# Mus musculus Kelch-like 5 (Klhl5)

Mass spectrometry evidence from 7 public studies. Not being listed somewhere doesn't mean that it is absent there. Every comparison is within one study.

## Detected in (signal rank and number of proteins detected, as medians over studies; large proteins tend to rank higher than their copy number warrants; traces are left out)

* spinal cord stem cell cultures — no. 2900 of 4900 (1 study)
* primary neurons — no. 4800 of 9200 (1 study)
* hippocampus — no. 5400 of 8400 (1 study)
* brain — no. 6000 of 9900 (1 study)
* IMG microglial cells — no. 5800 of 8300 (1 study)

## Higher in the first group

* liver of C57BL/6J mice | 4 weeks vs 1 week of age | 6× (n=10)

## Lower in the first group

* Lin-negative leukemia stem cells sorted from spleens of leukemic mice | Slc6a6 (TauT) knockout vs wild type | 1.7× (n=5)